PRKAR1A, cAMP-dependent protein kinase type I-alpha regulatory subunit in Bos taurus [P00514]

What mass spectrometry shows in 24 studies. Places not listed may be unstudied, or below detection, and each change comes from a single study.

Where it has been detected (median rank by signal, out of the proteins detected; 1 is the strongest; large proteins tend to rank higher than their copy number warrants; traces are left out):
• sperm; no. 140 of 1700 (3 studies, 140 to 240)
• skeletal muscle; no. 390 of 940 (1 study)
• corpus luteum; no. 530 of 1700 (1 study)
• submandibular gland; no. 730 of 3100 (1 study)
• myoblasts; no. 920 of 4800 (1 study)
• longissimus thoracis muscle; no. 360 of 600 (1 study)
• embryo; no. 680 of 1700 (1 study)
• kidney; no. 1200 of 5200 (1 study)
• peripheral blood lymphocytes; no. 750 of 1900 (1 study)
• 4-6 cell embryo; no. 720 of 1600 (1 study)
• arcuate nucleus; no. 1300 of 4300 (1 study)
• anterior pituitary; no. 1200 of 3800 (1 study)
• milk somatic cells; no. 780 of 1500 (1 study)
• granulosa cells; no. 1400 of 4100 (1 study)
• MDBK cells; no. 1200 of 3100 (1 study)
• 8-12 cell embryo; no. 860 of 1600 (1 study)
• MDBK cells (Bos taurus with Caprine alphaherpesvirus 1); no. 1300 of 3100 (1 study)
• soft palate epithelial cells (Bos taurus with Foot-and-mouth disease virus); no. 1200 of 2400 (1 study)
• testis; no. 2000 of 4400 (1 study)
• rumen epithelium; no. 1800 of 3000 (1 study)

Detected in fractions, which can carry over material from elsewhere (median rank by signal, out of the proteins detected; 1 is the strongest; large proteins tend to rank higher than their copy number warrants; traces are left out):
• seminal plasma, extracellular vesicles; no. 100 of 1800 (1 study)
• heart, mitochondria; no. 740 of 3500 (1 study)

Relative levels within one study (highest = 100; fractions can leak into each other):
• ovarian medulla decellularized extracellular matrix 100, oviduct decellularized extracellular matrix 86, ovarian cortex decellularized extracellular matrix 54, endometrium decellularized extracellular matrix 46

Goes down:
• estrous cycle day >18 vs day 13-17 (regression) — corpus luteum of German Fleckvieh dairy cows — 2.4× (n=8)

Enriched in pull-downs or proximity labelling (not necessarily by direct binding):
• anti-alpha4s pull-down vs OX8 control antibody pull-down — immunoprecipitates from bovine testis — 3.8× (n=4)

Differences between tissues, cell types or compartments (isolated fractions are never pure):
• endometrium vs oviduct — Bos taurus decellularized extracellular matrix — 1.8× lower (n=10)
• outer cortex region 2 vs inner cortex — soluble fraction of lens cortex fiber cells from bovine lenses — 2.1× higher (n=4)